Title: Homo sapiens NPTN (Neuroplastin) [Q9Y639] (entries 1 to 249 of 998)

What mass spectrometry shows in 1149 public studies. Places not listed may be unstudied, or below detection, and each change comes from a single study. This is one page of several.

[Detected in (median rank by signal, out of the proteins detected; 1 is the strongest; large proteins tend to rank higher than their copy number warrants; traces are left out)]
dentate gyrus; no. 120 of 4900 (1 study)
temporal cortex; no. 140 of 4800 (2 studies, 73 to 200)
PEO1 cells; no. 230 of 6300 (1 study)
cerebral cortex; no. 220 of 5500 (5 studies, 110 to 430)
cultured adipocytes; no. 230 of 6000 (1 study)
cerebellum; no. 180 of 3700 (5 studies, 170 to 720)
temporal artery; no. 220 of 4200 (1 study)
perirhinal cortex; no. 260 of 4900 (1 study)
occipital artery; no. 290 of 4200 (1 study)
skin dermal-epidermal junction; no. 140 of 920 (1 study)
hippocampus; no. 330 of 4100 (4 studies, 230 to 3200)
OV231 cells; no. 440 of 7200 (1 study)
prefrontal cortex; no. 400 of 5000 (2 studies, 390 to 410)
premotor cortex; no. 340 of 3700 (1 study)
middle temporal gyrus; no. 340 of 3200 (1 study)
brain; no. 410 of 4300 (6 studies, 170 to 1600)
sensorimotor cortex; no. 400 of 3200 (1 study)
temporal lobe; no. 440 of 3800 (1 study)
induced hepatocytes; no. 560 of 5900 (1 study)
parietal cortex; no. 450 of 3700 (1 study)
3D bone model; no. 470 of 3300 (1 study)
frontal cortex; no. 480 of 3500 (6 studies, 61 to 900)
occipital cortex; no. 520 of 3800 (1 study)
brainstem; no. 550 of 4000 (1 study)
aortic valve; no. 560 of 3800 (1 study)
HFFF2 cells; no. 760 of 6700 (1 study)
amygdala; no. 390 of 1700 (1 study)
substantia nigra; no. 660 of 4800 (3 studies, 350 to 740)
VL-17A cells; no. 740 of 6100 (1 study)
colon submucosa/wall; no. 530 of 3000 (1 study)
motor cortex; no. 530 of 3000 (1 study)
olfactory bulb; no. 530 of 3000 (2 studies, 270 to 790)
astrocytes; no. 670 of 4800 (2 studies, 460 to 880)
placenta barrier model; no. 830 of 7000 (1 study)
bronchoalveolar lavage fluid; no. 680 of 4600 (1 study)
hTERT-BJ-5ta fibroblasts; no. 500 of 2300 (1 study)
MRC-5 cells (Homo sapiens with Simian adenovirus Y25 with Severe acute respiratory syndrome coronavirus 2); no. 810 of 5900 (1 study)
cardiac organoids; no. 770 of 5200 (2 studies, 670 to 860)
iPSC-derived cardioids; no. 720 of 4600 (1 study)
fibroblasts; no. 810 of 5700 (6 studies, 600 to 3800)
astrocytes (Homo sapiens with Severe acute respiratory syndrome coronavirus 2); no. 800 of 5600 (1 study)
dermal fibroblasts; no. 800 of 5300 (10 studies, middle half 760 to 1000)
astrocytes (Homo sapiens with Human immunodeficiency virus 1 with Severe acute respiratory syndrome coronavirus 2); no. 820 of 5600 (1 study)
stem cell-derived islets; no. 750 of 4700 (1 study)
myotubes; no. 780 of 4800 (1 study)
hESC-derived organoids; no. 950 of 7200 (1 study)
dorsolateral prefrontal cortex; no. 600 of 2800 (1 study)
medulloblastoma tumor; no. 1000 of 8300 (1 study)
stem cell-derived cardiomyocyte aggregates; no. 720 of 4000 (1 study)
bone marrow stromal cells; no. 600 of 2800 (2 studies, 560 to 640)
pericytes (Homo sapiens with Severe acute respiratory syndrome coronavirus 2); no. 920 of 6500 (1 study)
hepatic stellate cells; no. 940 of 6400 (1 study)
meningioma; no. 540 of 2100 (1 study)
LX-2 cells; no. 1000 of 7300 (2 studies, 620 to 1400)
pericytes (Homo sapiens with Human immunodeficiency virus 1 with Severe acute respiratory syndrome coronavirus 2); no. 960 of 6500 (1 study)
cardiac fibroblasts; no. 740 of 3900 (1 study)
differentiated neural progenitor cells; no. 930 of 5900 (1 study)
articular chondrocytes; no. 1000 of 7200 (1 study)
Huh-7 Lunet cells; no. 630 of 2700 (1 study)
feces; no. 300 of 610 (1 study)
BT40 cells; no. 840 of 4600 (1 study)
HLE-B3 cells; no. 860 of 4600 (1 study)
KM12C cells; no. 1000 of 6800 (1 study)
gingival fibroblasts (Homo sapiens with Human alphaherpesvirus 1); no. 910 of 5200 (1 study)
A549 cells (Homo sapiens with Influenza A virus); no. 1200 of 8800 (2 studies, 820 to 1600)
iris; no. 680 of 2800 (1 study)
MRC-5 cells; no. 770 of 3500 (3 studies, 530 to 1400)
Huh7 cells; no. 1100 of 7200 (11 studies, middle half 950 to 1700)
QH cells; no. 780 of 3500 (1 study)
thoracic aorta; no. 1100 of 6800 (1 study)
Huh7 cells (Homo sapiens with SARS coronavirus); no. 1100 of 6500 (1 study)
A549-ACE2 cells (Homo sapiens with Severe acute respiratory syndrome-related coronavirus); no. 1000 of 5700 (1 study)
osteoblasts; no. 1100 of 7100 (1 study)
epidermal keratinocytes; no. 770 of 3400 (2 studies, 570 to 980)
high-grade glioma; no. 900 of 4600 (1 study)
lung microvascular endothelial cells; no. 910 of 4600 (1 study)
differentiated neurons; no. 780 of 3200 (1 study)
pancreatic neuroendocrine neoplasm; no. 1200 of 7000 (1 study)
proximal tubular epithelial cells; no. 1100 of 6400 (1 study)
cardiac endothelial cells; no. 1300 of 8400 (1 study)
white matter; no. 720 of 2600 (5 studies, 120 to 1500)
interventricular septum; no. 1000 of 5400 (1 study)
craniopharyngioma; no. 860 of 3600 (1 study)
appendix; no. 660 of 2000 (1 study)
GAMG cells; no. 1200 of 7000 (2 studies, 950 to 1500)
amnion; no. 680 of 2100 (1 study)
urinary bladder; no. 1000 of 4600 (1 study)
iPSC-derived neurons; no. 1200 of 6800 (4 studies, 640 to 1400)
endothelial colony forming cells; no. 1400 of 8300 (1 study)
bile duct; no. 1000 of 4600 (1 study)
HFF-1 cells (Homo sapiens with Monkeypox virus); no. 820 of 3000 (1 study)
WI-38 cells; no. 750 of 2500 (1 study)
pancreatic stellate cells; no. 980 of 4200 (1 study)
HK-2 cells (Homo sapiens with Severe acute respiratory syndrome coronavirus 2); no. 1000 of 4300 (1 study)
coronary artery smooth muscle cells; no. 930 of 3600 (2 studies, 880 to 980)
ARPE-19 cells; no. 1300 of 6600 (2 studies, 1100 to 1400)
midbrain organoids; no. 1200 of 6300 (1 study)
pericytes; no. 1300 of 6500 (1 study)
valve interstitial cells; no. 1400 of 7600 (1 study)
colon goblet cells; no. 1300 of 6800 (1 study)
epiretinal membrane; no. 540 of 1200 (1 study)
urine; no. 760 of 2200 (3 studies, 730 to 1500)
iPSC-derived cardiomyocytes; no. 1100 of 4600 (6 studies, 780 to 1500)
kidney endothelial cells; no. 1500 of 8500 (1 study)
OECM-1 cells; no. 1300 of 6700 (1 study)
DKFZ-BT66 cells; no. 1200 of 5700 (1 study)
lung endothelial cells; no. 1500 of 8500 (1 study)
synovial fibroblasts; no. 1000 of 4100 (2 studies, 460 to 1600)
iPSC-derived astrocytes (Homo sapiens with JC polyomavirus); no. 1400 of 7600 (1 study)
ReN-derived astrocytes; no. 800 of 2300 (1 study)
Merkel cell carcinoma xenograft tumor (Homo sapiens with Mus musculus); no. 1700 of 11000 (1 study)
hippocampal graft (Homo sapiens with Mus musculus); no. 1500 of 7600 (1 study)
cartilage; no. 420 of 620 (1 study)
HPNE cells; no. 1200 of 4900 (1 study)
IMR-90 cells; no. 1500 of 7500 (1 study)
iPSC-derived midbrain dopaminergic neurons; no. 1400 of 6800 (2 studies)
iPSC-derived myoblasts; no. 1300 of 5700 (1 study)
HT-1080 cells; no. 1200 of 5000 (5 studies, 1000 to 1700)
Calu-3 cells; no. 1500 of 7400 (2 studies, 960 to 2000)
femoral artery; no. 1000 of 3600 (1 study)
cholangiocytes; no. 1500 of 7500 (1 study)
N/TERT-1 keratinocytes; no. 1400 of 6900 (1 study)
olfactory mucosa; no. 1000 of 3300 (1 study)
skin fibroblasts; no. 1100 of 4100 (9 studies, middle half 620 to 1300)
QBI-293 cells; no. 1500 of 7000 (1 study)
blood; no. 1000 of 3400 (1 study)
bone marrow mesenchymal stromal cells; no. 1200 of 4800 (2 studies, 460 to 2000)
RCC4 cells; no. 1400 of 6300 (1 study)
blood outgrowth endothelial cells; no. 1600 of 8300 (1 study)
synovial membrane; no. 1500 of 7000 (1 study)
rectal cancer; no. 1100 of 4000 (1 study)
bone marrow stromal stem cells; no. 1100 of 3700 (1 study)
glioblastoma cells; no. 1300 of 5200 (4 studies, 280 to 3200)
BE(2)-C cells; no. 1600 of 7400 (1 study)
monocyte-derived macrophages; no. 1400 of 5700 (7 studies, 810 to 2500)
Huh7 xenograft tumor (Homo sapiens with Mus musculus); no. 1200 of 4400 (1 study)
HSMM-C3 cells; no. 1200 of 4100 (1 study)
OV81.2 cells; no. 1600 of 7200 (1 study)
KURAMOCHI cells; no. 1300 of 5100 (1 study)
iPSC-derived cardiac cells; no. 1500 of 6800 (1 study)
intestine; no. 900 of 2400 (2 studies)
pluripotent stem cell-derived neurons; no. 1200 of 4100 (1 study)
pheochromocytoma cells; no. 1100 of 3600 (1 study)
meninges; no. 980 of 2800 (2 studies, 940 to 1000)
cancer-associated fibroblasts; no. 1500 of 6700 (2 studies, 1200 to 1900)
liver endothelial cells; no. 1700 of 8400 (1 study)
iPSC-derived astrocytes; no. 1500 of 6800 (4 studies, 470 to 2000)
cardiac microtissue; no. 1100 of 3300 (1 study)
induced neurons; no. 1500 of 6200 (5 studies, 850 to 3900)
kidney organoids; no. 1200 of 3800 (2 studies, 860 to 1500)
SEM cells; no. 1700 of 8100 (1 study)
cortical organoids; no. 1300 of 4900 (3 studies, 1300 to 2000)
ovarian tumor; no. 1600 of 7300 (3 studies, 1400 to 2800)
cerebellar cortex; no. 740 of 1500 (1 study)
oral squamous cell carcinoma; no. 1300 of 4600 (1 study)
pancreatic duct-like organoids; no. 1200 of 4200 (1 study)
amniotic fluid cells; no. 1000 of 2700 (1 study)
heart; no. 1100 of 3500 (4 studies, 790 to 2200)
transplanted colon organoids; no. 1300 of 4700 (1 study)
patient-derived glioblastoma cells; no. 1200 of 4100 (1 study)
limbal epithelial stem cells; no. 1200 of 4100 (1 study)
dental pulp stem cells; no. 1300 of 4400 (1 study)
prostate cancer organoids; no. 1600 of 7100 (1 study)
meibomian gland carcinoma cells; no. 1200 of 3800 (1 study)
U-87 MG cells; no. 1700 of 7400 (3 studies, 1400 to 1800)
SU.86.86 cells; no. 1700 of 7900 (1 study)
bladder cancer cell lines; no. 1400 of 4900 (1 study)
pancreatic islets; no. 1300 of 4700 (3 studies, 1300 to 2600)
SNU-423 cells; no. 1600 of 6600 (1 study)
KM12SM cells; no. 1600 of 6700 (1 study)
foreskin fibroblasts; no. 1100 of 3000 (3 studies, 820 to 1200)
dermis; no. 1000 of 2500 (2 studies, 350 to 1700)
Tig120 fibroblasts; no. 1200 of 3500 (1 study)
DKFZ-BT40 cells; no. 1500 of 5600 (1 study)
lentoid bodies; no. 1900 of 8700 (1 study)
aortic smooth muscle cells; no. 1500 of 5300 (1 study)
Huh7 cells (Homo sapiens with Severe acute respiratory syndrome coronavirus 2); no. 1600 of 5900 (2 studies, 1300 to 1800)
HGEK-16 gingival keratinocytes (Homo sapiens with Aggregatibacter actinomycetemcomitans); no. 1200 of 3300 (1 study)
iPSC-derived cortical neurons; no. 1500 of 5500 (2 studies, 1200 to 1800)
U251 cells; no. 1500 of 5400 (3 studies, 1100 to 1500)
cerebrospinal fluid; no. 710 of 1200 (6 studies, 500 to 1000)
right atrial appendage; no. 1300 of 3900 (1 study)
HEK293T cells (Homo sapiens with Severe acute respiratory syndrome coronavirus 2); no. 1500 of 5200 (1 study)
jejunal enterocytes; no. 1600 of 6200 (1 study)
HaCaT cells (Homo sapiens with Human alphaherpesvirus 1); no. 1600 of 5800 (1 study)
TT cells; no. 1800 of 8100 (1 study)
KM12L4a cells; no. 1500 of 5600 (1 study)
HaCaT cells; no. 1600 of 5800 (5 studies, 520 to 2400)
muscle-tendon tissue; no. 1100 of 3000 (1 study)
brain endothelial cells; no. 1900 of 8500 (1 study)
metastatic pancreatic ductal adenocarcinoma tumor; no. 1700 of 7000 (1 study)
olfactory neuroepithelial cells; no. 1100 of 2900 (1 study)
OMM2.3 cells; no. 1200 of 3300 (1 study)
Huh7 cells (Homo sapiens with MERS coronavirus); no. 1700 of 6900 (1 study)
BJ-5ta cells; no. 1700 of 6400 (1 study)
KYSE-270 cells; no. 1900 of 8300 (1 study)
aortic endothelial cells; no. 1700 of 6100 (2 studies, 1600 to 1700)
subcutaneous adipose tissue; no. 1200 of 3100 (4 studies, 960 to 1500)
HGEK-16 gingival keratinocytes (Homo sapiens with Aggregatibacter aphrophilus); no. 1200 of 3300 (1 study)
inner annulus fibrosus; no. 660 of 970 (1 study)
mesenchymal stem cells; no. 1500 of 4800 (4 studies, 1000 to 1700)
liver sinusoidal endothelial cells; no. 1800 of 6800 (1 study)
kidney tubular epithelial cells; no. 2000 of 9200 (1 study)
AC16 cells (Homo sapiens with Severe acute respiratory syndrome coronavirus 2); no. 1400 of 4400 (1 study)
bronchial epithelial cells (Homo sapiens with Severe acute respiratory syndrome-related coronavirus); no. 1600 of 5400 (1 study)
vertebra; no. 1600 of 5700 (1 study)
A549 cells; no. 1700 of 6300 (25 studies, middle half 1300 to 2200)
SKM-1 cells; no. 1700 of 6000 (1 study)
bronchial epithelial cells (Homo sapiens with Severe acute respiratory syndrome coronavirus 2); no. 1600 of 5400 (1 study)
mesangial cells; no. 1800 of 6800 (1 study)
HFF-1 cells; no. 1500 of 4700 (4 studies, 770 to 1900)
HEL cells; no. 1600 of 5500 (1 study)
CD8+ CAR-T cells; no. 1700 of 6400 (1 study)
iPSC-derived dopaminergic neurons; no. 2000 of 8800 (1 study)
NT2-D1 cells; no. 1500 of 4800 (1 study)
iPSC-derived podocytes; no. 1300 of 3400 (1 study)
ovary; no. 1300 of 3600 (2 studies)
retinal pigment epithelium; no. 1900 of 7100 (1 study)
RD cells; no. 1900 of 7700 (2 studies, 1400 to 2400)
1BR3-hTERT cells; no. 1900 of 7400 (1 study)
iPSC-derived endothelial cells; no. 1800 of 6700 (1 study)
cytotrophoblast progenitor cells; no. 1200 of 2900 (1 study)
medulloblastoma; no. 1900 of 7700 (2 studies, 1000 to 2900)
skin; no. 1400 of 3700 (7 studies, 830 to 2700)
bronchial epithelial cells; no. 1500 of 4600 (2 studies, 1400 to 1600)
iPSC-derived neural cells; no. 2000 of 8300 (1 study)
induced pluripotent stem cells; no. 2000 of 7700 (13 studies, middle half 1700 to 3300)
intestinal organoid monolayers (Homo sapiens with microbial community); no. 1800 of 6300 (1 study)
HGEK-16 gingival keratinocytes (Homo sapiens with Aggregatibacter aphrophilus with Aggregatibacter actinomycetemcomitans); no. 1300 of 3300 (1 study)
Hep3B2.1-7 cells; no. 1800 of 6600 (1 study)
BEAS-2B cells; no. 1600 of 5200 (2 studies, 1500 to 1700)
microglia; no. 1900 of 7200 (1 study)
SK-N-SH cells (Homo sapiens with West Nile virus); no. 1300 of 3200 (1 study)
HGEK-16 gingival keratinocytes; no. 1300 of 3100 (1 study)
adipose-derived stem cells; no. 1300 of 3100 (1 study)
colorectal tumor; no. 2300 of 10000 (1 study)
DU145 cells; no. 1800 of 6200 (2 studies, 1200 to 2400)
HBLAK cells; no. 1100 of 2400 (1 study)
keratinocytes; no. 1500 of 4200 (5 studies, 1300 to 2400)
SK-MEL-28 cells; no. 1900 of 7000 (2 studies, 1800 to 2000)
jejunal mucosa; no. 1800 of 6400 (1 study)
umbilical vein endothelial cells; no. 1700 of 5600 (4 studies, 1000 to 3400)
colon; no. 1500 of 4400 (7 studies, 720 to 2900)
AC16 cells; no. 1800 of 6500 (2 studies, 1700 to 2000)
Calu-3 cells (Homo sapiens with Severe acute respiratory syndrome coronavirus 2); no. 2000 of 7400 (4 studies, 1600 to 4800)
mature monocyte-derived dendritic cells; no. 1400 of 3800 (1 study)
AMO-1 cells; no. 1700 of 5300 (1 study)
infrarenal aorta; no. 1100 of 2300 (1 study)
pancreatic tumor; no. 1700 of 5100 (4 studies, 1500 to 4400)